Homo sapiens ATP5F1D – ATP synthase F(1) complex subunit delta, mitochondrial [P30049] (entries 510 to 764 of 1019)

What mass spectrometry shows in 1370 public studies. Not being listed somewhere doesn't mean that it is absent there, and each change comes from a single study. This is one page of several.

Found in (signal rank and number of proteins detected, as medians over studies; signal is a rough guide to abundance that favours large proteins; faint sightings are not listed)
• 293T cells (Homo sapiens with Severe acute respiratory syndrome coronavirus 2) — rank 1700 of 7600 (1 study)
• glomerulus — rank 810 of 1800 (3 studies, 240 to 1100)
• trophoblast stem cells — rank 1400 of 5200 (2 studies, 630 to 2100)
• glioblastoma stem cells — rank 1000 of 2900 (2 studies, 700 to 1400)
• LM3 cells — rank 1400 of 5300 (1 study)
• cytotrophoblast progenitor cells — rank 1000 of 2900 (1 study)
• 293T cells — rank 1400 of 5400 (2 studies, 1200 to 1600)
• AML blasts — rank 1500 of 5800 (2 studies, 1400 to 1600)
• macrophages — rank 1200 of 3600 (2 studies, 880 to 1400)
• olfactory bulb — rank 1100 of 3000 (2 studies, 460 to 1700)
• BxPC-3 cells — rank 940 of 2400 (1 study)
• neuroblastoma cells — rank 1200 of 3800 (1 study)
• terminal ileum — rank 760 of 1500 (1 study)
• low-density neutrophils — rank 1100 of 3200 (1 study)
• CD34+ bone marrow cells — rank 1300 of 4100 (1 study)
• KBM-7 cells — rank 1700 of 7500 (1 study)
• hepatic stellate cells — rank 1600 of 6400 (1 study)
• SKOV3-IP1 cells — rank 1600 of 6300 (1 study)
• BT-549 cells — rank 1600 of 7000 (3 studies, 930 to 4900)
• A431/CCKBR cells — rank 1200 of 3500 (1 study)
• Caco-2 cells — rank 1400 of 5200 (5 studies, 180 to 2500)
• CFPAC-1 cells — rank 910 of 2100 (1 study)
• intestinal epithelial cell monolayers — rank 1500 of 5500 (1 study)
• meninges — rank 1000 of 2800 (2 studies, 1000 to 1100)
• blood platelets — rank 1000 of 2600 (4 studies, 320 to 2700)
• coronary artery — rank 600 of 880 (1 study)
• BT40 cells — rank 1400 of 4600 (1 study)
• chorionic villi — rank 780 of 1500 (1 study)
• U937 cells — rank 1500 of 5400 (6 studies, 460 to 2500)
• gingival crevicular fluid (Homo sapiens with microbial community) — rank 1000 of 2500 (1 study)
• oral squamous cell carcinoma — rank 1400 of 4600 (1 study)
• NB4 cells — rank 1600 of 6000 (1 study)
• pericytes (Homo sapiens with Severe acute respiratory syndrome coronavirus 2) — rank 1600 of 6500 (1 study)
• proximal colon — rank 800 of 1600 (1 study)
• WI-38 cells — rank 1000 of 2500 (1 study)
• A549 cells (Homo sapiens with Influenza A virus) — rank 1700 of 7100 (4 studies, 300 to 4100)
• IMR-32 cells — rank 1200 of 3200 (1 study)
• ECRF24 cells — rank 1200 of 3300 (1 study)
• inner annulus fibrosus — rank 650 of 970 (1 study)
• WM-266-4 cells — rank 1000 of 2500 (1 study)
• naive B cells — rank 890 of 1800 (1 study)
• gastric tumor tissue — rank 810 of 1500 (1 study)
• pancreatic neuroendocrine neoplasm — rank 1800 of 7000 (1 study)
• Caki-2 cells — rank 1200 of 3300 (1 study)
• HCC1937 cells — rank 1400 of 4100 (1 study)
• OE19 cells — rank 1200 of 3200 (1 study)
• pancreatic stellate cells — rank 1400 of 4200 (1 study)
• PL-21 cells — rank 1600 of 5700 (1 study)
• A1847 cells — rank 1400 of 4400 (1 study)
• Capan-2 cells — rank 1100 of 2400 (3 studies, 980 to 1100)
• fibroblastic foci — rank 970 of 2000 (2 studies, 900 to 1000)
• SU.86.86 cells — rank 1900 of 7900 (1 study)
• mitral valve — rank 940 of 1900 (2 studies, 460 to 1400)
• SK-MEL-239 cells — rank 1500 of 4700 (1 study)
• pelvis bone marrow — rank 1600 of 5500 (1 study)
• meibomian gland carcinoma cells — rank 1300 of 3800 (1 study)
• mature scar — rank 820 of 1400 (1 study)
• SK-N-SH cells — rank 1300 of 3300 (1 study)
• IMR-90 cells — rank 1900 of 7500 (1 study)
• MOLT-4 cells — rank 1700 of 6100 (1 study)
• meningioma — rank 730 of 1100 (3 studies, 200 to 740)
• gastric tumor tissue immune cells — rank 900 of 1600 (1 study)
• neutrophils — rank 1200 of 3000 (4 studies, 450 to 1700)
• NBL-S cells — rank 1400 of 3900 (1 study)
• keratinocytes — rank 1400 of 4100 (6 studies, 310 to 2400)
• podocytes — rank 1100 of 2400 (1 study)
• BJ-5ta cells — rank 1800 of 6400 (1 study)
• mesenchymal stem cells — rank 1600 of 4800 (4 studies, 230 to 3500)
• blood neutrophils — rank 1400 of 3800 (9 studies, middle half 780 to 2300)
• H4 cells — rank 1600 of 5100 (1 study)
• KM12 cells — rank 1700 of 5500 (2 studies, 660 to 2700)
• sonicate fluid — rank 1200 of 2700 (1 study)
• UT-7 cells — rank 1700 of 5900 (1 study)
• AsPC-1 cells — rank 1400 of 4000 (3 studies, 610 to 3400)
• mural thrombus — rank 950 of 1700 (1 study)
• UMRC-2 cells — rank 1100 of 2400 (1 study)
• outer annulus fibrosus — rank 890 of 1500 (1 study)
• H1792 cells — rank 1200 of 2900 (1 study)
• sputum — rank 1100 of 2200 (2 studies, 780 to 1400)
• B cells — rank 1200 of 2900 (3 studies, 900 to 2800)
• breast cell lines — rank 1100 of 2300 (1 study)
• T-ALL cells — rank 1600 of 4800 (2 studies, 1200 to 2000)
• HUVEC-CS cells — rank 1800 of 5900 (1 study)
• naive T cells — rank 1700 of 5400 (1 study)
• ovarian carcinoma — rank 1600 of 4400 (1 study)
• cancer-associated fibroblasts — rank 1900 of 6700 (2 studies, 1100 to 2700)
• skeletal muscle myotubes — rank 1400 of 3400 (2 studies, 560 to 2200)
• pericytes (Homo sapiens with Human immunodeficiency virus 1 with Severe acute respiratory syndrome coronavirus 2) — rank 1900 of 6500 (1 study)
• SET-2 cells — rank 1800 of 5900 (1 study)
• cortical organoids — rank 1500 of 4100 (4 studies, 340 to 2100)
• embryo — rank 820 of 1200 (1 study)
• regulatory T cells — rank 1300 of 3100 (1 study)
• ocular surface — rank 950 of 1600 (1 study)
• CD4+ CAR-T cells — rank 1700 of 5100 (1 study)
• SiHa cells (Homo sapiens with Human papillomavirus type 16) — rank 1500 of 3900 (1 study)
• N/TERT-1 keratinocytes — rank 2000 of 6900 (1 study)
• H9 embryonic stem cells — rank 1600 of 4600 (1 study)
• blood — rank 1400 of 3400 (1 study)
• LOUCY cells — rank 1400 of 3600 (1 study)
• SUM159PT cells — rank 1800 of 5600 (5 studies, 350 to 3800)
• NB1 cells — rank 2200 of 8300 (2 studies, 1200 to 3200)
• OVCAR-8 cells — rank 1900 of 6300 (2 studies, 770 to 3100)
• SGBS preadipocytes — rank 1200 of 2600 (1 study)
• MCF7-TR cells — rank 870 of 1300 (1 study)
• pancreatic cancer cells — rank 2000 of 7000 (2 studies, 580 to 3500)
• menstrual blood-derived mesenchymal stem cells — rank 870 of 1300 (1 study)
• bone marrow mesenchymal stem cells — rank 1600 of 4000 (1 study)
• myoblasts — rank 1400 of 3400 (1 study)
• UPMM3 cells — rank 1400 of 3200 (1 study)
• myoblasts (Homo sapiens with Zika virus) — rank 1400 of 3300 (1 study)
• GAMG cells — rank 2100 of 7000 (2 studies, 1300 to 2900)
• iPSC-derived neurons — rank 2100 of 6800 (4 studies, 160 to 4500)
• pancreatic ductal adenocarcinoma cells — rank 950 of 1400 (1 study)
• valve interstitial cells — rank 2200 of 7600 (1 study)
• THP-1 macrophages (Homo sapiens with Vaccinia virus) — rank 2100 of 7200 (1 study)
• NCI-H1650 cells — rank 1500 of 3300 (1 study)
• monocytes (Homo sapiens with Zika virus) — rank 1300 of 2800 (1 study)
• Huh7 cells (Homo sapiens with Severe acute respiratory syndrome coronavirus 2) — rank 1900 of 5900 (2 studies, 1200 to 2700)
• astrocytes (Homo sapiens with Severe acute respiratory syndrome coronavirus 2) — rank 1900 of 5600 (1 study)
• conventional CD4+ T cells — rank 1400 of 3000 (1 study)
• CD3+ T cells — rank 1400 of 3100 (1 study)
• premotor cortex — rank 1500 of 3700 (1 study)
• OKF6/TERT1 cells — rank 1600 of 4100 (1 study)
• A549 cells (Homo sapiens with Human adenovirus C serotype 5) — rank 1900 of 5600 (1 study)
• COR-L24 cells — rank 2400 of 8500 (1 study)
• metastatic pancreatic ductal adenocarcinoma tumor — rank 2200 of 7000 (1 study)
• 1321N1 cells — rank 2700 of 11000 (1 study)
• U1 cells (Homo sapiens with Human immunodeficiency virus 1) — rank 2100 of 6400 (1 study)
• tumor — rank 2000 of 6200 (1 study)
• Caco-2 cells (Homo sapiens with Severe acute respiratory syndrome coronavirus 2) — rank 1800 of 5100 (4 studies, 1300 to 2900)
• dermal microvascular endothelial cells — rank 2100 of 6700 (2 studies, 900 to 3400)
• RKO cells — rank 2000 of 5900 (7 studies, 500 to 3400)
• SF188 cells — rank 1400 of 2800 (1 study)
• iPSC-derived retinal pigment epithelium — rank 2300 of 7600 (1 study)
• PL45 cells — rank 1300 of 2500 (1 study)
• myospheres — rank 1300 of 2500 (1 study)
• HCA2 fibroblasts — rank 1200 of 2000 (1 study)
• NCI-H838 cells — rank 1500 of 3100 (1 study)
• OV81.2 cells — rank 2300 of 7200 (1 study)
• luminal progenitor cells — rank 2100 of 5800 (1 study)
• choroid plexus organoids — rank 2100 of 6300 (1 study)
• intermediate monocytes — rank 1700 of 4100 (1 study)
• myotubes — rank 1200 of 2100 (1 study)
• internal thoracic artery endothelial cells — rank 1500 of 3000 (1 study)
• ChiPS4 cells — rank 1700 of 3900 (1 study)
• craniopharyngioma — rank 1700 of 3600 (1 study)
• low-grade serous ovarian carcinoma cell lines — rank 2000 of 5500 (1 study)
• SK-N-SH cells (Homo sapiens with Japanese encephalitis virus) — rank 1600 of 3200 (1 study)
• lymphoma cell lines — rank 2600 of 9100 (1 study)
• pancreatic tumor stroma — rank 1200 of 1900 (1 study)
• hTERT-BJ-5ta fibroblasts — rank 1300 of 2300 (1 study)
• N/TERT keratinocytes — rank 1900 of 4700 (1 study)
• B-ALL cells — rank 1200 of 1800 (1 study)
• stem cell-derived cardiomyocyte aggregates — rank 1800 of 4000 (1 study)
• air-liquid interface bronchial epithelial cultures (Homo sapiens with Rhinovirus C) — rank 1200 of 1900 (1 study)
• astrocytes (Homo sapiens with Human immunodeficiency virus 1 with Severe acute respiratory syndrome coronavirus 2) — rank 2100 of 5600 (1 study)
• ACH-3P cells — rank 1400 of 2600 (1 study)
• CD34+ hematopoietic stem/progenitor cells — rank 2400 of 7000 (1 study)
• liver spheroids — rank 1800 of 3700 (2 studies, 720 to 2800)
• SK-N-BE(2) cells (Homo sapiens with Human alphaherpesvirus 3) — rank 2200 of 5600 (1 study)
• MDA-MB-468 cells — rank 2100 of 5400 (4 studies, 870 to 2900)
• GP2d cells — rank 2300 of 6200 (1 study)
• iris — rank 1500 of 2800 (1 study)
• chronic lymphocytic leukemia cells — rank 1800 of 3800 (3 studies, 370 to 2000)
• SW1990 cells — rank 2400 of 7000 (1 study)
• oocytes — rank 1300 of 1900 (1 study)
• foreskin fibroblasts — rank 1600 of 3000 (3 studies, 250 to 3300)
• pericytes — rank 2400 of 6500 (1 study)
• Huh7 cells (Homo sapiens with MERS coronavirus) — rank 2500 of 6900 (1 study)
• Huh7 cells (Homo sapiens with SARS coronavirus) — rank 2400 of 6500 (1 study)
• mammary xenograft tumor (Homo sapiens with Mus musculus) — rank 2700 of 8100 (1 study)
• iPSC-derived myoblasts — rank 2300 of 5700 (1 study)
• ARPE-19 cells — rank 2500 of 6600 (2 studies, 710 to 4200)
• thymus — rank 1700 of 3100 (1 study)
• vertebra bone marrow — rank 2300 of 5400 (1 study)
• CD4+CCR6+ T cells — rank 2200 of 5000 (1 study)
• kidney tubulointerstitium — rank 2500 of 6800 (1 study)
• retinal pigment epithelium — rank 2600 of 7100 (1 study)
• SK-N-SH cells (Homo sapiens with West Nile virus) — rank 1800 of 3200 (1 study)
• lentoid bodies — rank 2900 of 8700 (1 study)
• GSC456 glioblastoma stem cells — rank 2600 of 7000 (1 study)
• triple-negative breast cancer cells — rank 1500 of 2300 (1 study)
• colorectal cancer organoids — rank 2200 of 4600 (4 studies, 510 to 3600)
• MRC-5 cells — rank 1900 of 3600 (2 studies, 800 to 3000)
• BT-474 cells — rank 2500 of 5800 (4 studies, 560 to 3500)
• naive pluripotent stem cells — rank 2100 of 4300 (1 study)
• enteroids — rank 2600 of 6300 (1 study)
• pancreatic β-like cell spheroids — rank 1600 of 2400 (1 study)
• BJ fibroblasts — rank 1700 of 2500 (1 study)
• prostate cancer organoids — rank 2800 of 7100 (1 study)
• brain organoids (Homo sapiens with Oropouche virus) — rank 2400 of 5200 (1 study)
• lymphoblastoid cells — rank 2000 of 3600 (2 studies, 1800 to 2300)
• A549 cells (Homo sapiens with Severe acute respiratory syndrome coronavirus 2) — rank 2200 of 4100 (4 studies, 160 to 3200)
• pleura — rank 2500 of 5500 (1 study)
• NLF cells — rank 2000 of 3600 (1 study)
• midbrain organoids — rank 2300 of 4400 (2 studies, 780 to 3800)
• cervical squamous cell carcinoma cells — rank 2700 of 6300 (1 study)
• 1BR3-hTERT cells — rank 3000 of 7400 (1 study)
• OECM-1 cells — rank 2800 of 6700 (1 study)
• TEX cells — rank 2900 of 6800 (1 study)
• MEL202 R625G-DEG cells — rank 3200 of 7900 (1 study)
• embryoid bodies — rank 3100 of 7200 (1 study)
• cancer cell lines — rank 3000 of 6900 (2 studies, 2700 to 3300)
• NALM-6 cells — rank 3300 of 8100 (1 study)
• liver sinusoidal endothelial cells — rank 3000 of 6800 (1 study)
• BT-20 cells — rank 2800 of 6000 (2 studies, 560 to 5100)
• peripheral blood leukocytes — rank 2300 of 4100 (1 study)
• Ewing sarcoma xenograft tumors (Homo sapiens with Mus musculus) — rank 2700 of 5600 (1 study)
• limbal epithelial stem cells — rank 2300 of 4100 (1 study)
• SNU-C5 cells (Homo sapiens with Escherichia coli) — rank 3500 of 9100 (1 study)
• Hep3B2.1-7 cells — rank 3000 of 6600 (1 study)
• melanoma — rank 3200 of 7300 (3 studies, 620 to 3200)
• UPMM2 cells — rank 2100 of 3000 (1 study)
• endothelial cells — rank 2500 of 4300 (1 study)
• T2 cells — rank 2600 of 4700 (1 study)
• SNU-C5 cells — rank 3400 of 8000 (1 study)
• HPAC cells — rank 3000 of 6100 (1 study)
• A-498 cells — rank 2800 of 5300 (2 studies, 1200 to 4500)
• UPMD2 cells — rank 2200 of 3200 (1 study)
• pancreatic duct-like organoids — rank 2500 of 4200 (1 study)
• testis — rank 2900 of 5700 (1 study)
• A549-hACE2 cells — rank 3200 of 6700 (1 study)
• iPSC-derived neural cells — rank 3500 of 8300 (1 study)
• HK-2 cells (Homo sapiens with Severe acute respiratory syndrome coronavirus 2) — rank 2600 of 4300 (1 study)
• SK-N-SH cells (Homo sapiens with Severe acute respiratory syndrome coronavirus 2) — rank 2600 of 4600 (1 study)
• MRC-5 cells (Homo sapiens with Simian adenovirus Y25 with Severe acute respiratory syndrome coronavirus 2) — rank 3100 of 5900 (1 study)
• fibroblasts (Homo sapiens with human cytomegalovirus) — rank 3300 of 6600 (1 study)
• A549-hACE2 cells (Homo sapiens with Severe acute respiratory syndrome coronavirus 2) — rank 3300 of 6700 (1 study)
• placenta barrier model — rank 3400 of 7000 (1 study)
• iPSC-derived neuronal cells — rank 3600 of 7600 (1 study)
• iPSC-derived astrocytes (Homo sapiens with JC polyomavirus) — rank 3600 of 7600 (1 study)
• OE33 cells — rank 3000 of 5500 (1 study)
• kidney tubular epithelial cells — rank 3900 of 9200 (1 study)
• stem cell-derived cerebral organoids — rank 3100 of 5600 (1 study)
• skull bone marrow — rank 2900 of 4300 (1 study)
• AC16 cells (Homo sapiens with Severe acute respiratory syndrome coronavirus 2) — rank 2900 of 4400 (1 study)
• RC-K8 cells — rank 4000 of 7800 (1 study)
• dermal lymphatic endothelial cells — rank 3100 of 4600 (1 study)
• iPSC-derived endothelial cells — rank 3700 of 6700 (1 study)
• ovarian clear cell carcinoma cells — rank 3600 of 6100 (1 study)
• MCF7 and T47D cells — rank 4000 of 7400 (1 study)
• Panc 10.05 cells — rank 3500 of 5500 (1 study)
• A673 cells — rank 3800 of 6300 (1 study)
• HaCaT cells (Homo sapiens with Human alphaherpesvirus 1) — rank 4000 of 6600 (1 study)
• bladder cancer cell lines — rank 3400 of 4900 (1 study)
• trophectoderm-like cells — rank 4600 of 8600 (1 study)
• SNU-423 cells — rank 4100 of 6600 (1 study)
• HFFF-TERT fibroblasts — rank 4000 of 5700 (1 study)
• mesangial cells — rank 4400 of 6800 (1 study)
• K029A cells — rank 4400 of 6600 (1 study)
• organotypic epidermis — rank 4600 of 6700 (1 study)
• LM2 cells — rank 4700 of 7100 (1 study)
• OCI-Ly1 cells — rank 5400 of 7900 (1 study)
• JJN-3 cells — rank 5800 of 8400 (1 study)
• NCI-H929 cells — rank 5900 of 8500 (1 study)